## Sus scrofa 5'-3' exoribonuclease 1 (XRN1) [A0A0B8RS56]

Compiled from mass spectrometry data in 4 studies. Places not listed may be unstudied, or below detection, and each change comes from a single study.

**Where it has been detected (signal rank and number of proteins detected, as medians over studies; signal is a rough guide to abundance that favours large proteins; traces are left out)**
  pancreatic ductal organoids: rank 3400 of 8300 (1 study)
  pituitary gland: rank 3900 of 6400 (1 study)
  pancreas: rank 4000 of 6500 (2 studies, 3900 to 4100)